== ZFN2 (Zinc finger CCCH domain-containing protein 26) in Arabidopsis thaliana ==

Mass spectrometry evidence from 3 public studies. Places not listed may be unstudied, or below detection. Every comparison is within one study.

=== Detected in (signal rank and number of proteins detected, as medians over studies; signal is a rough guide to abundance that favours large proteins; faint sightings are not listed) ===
seedling; #4000 of 5800 (1 study)

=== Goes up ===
ciaf1-1 mutant vs wild type Col-0 — leaves of mature rosette of Arabidopsis thaliana — 1.3x (n=2)

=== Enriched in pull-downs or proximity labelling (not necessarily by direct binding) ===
UV crosslinked vs non-crosslinked oligo(dT) capture — oligo(dT) RNA interactome capture pull-downs from leaves of mature Arabidopsis thaliana Col-0 plants — quantified only in UV crosslinked (n=4)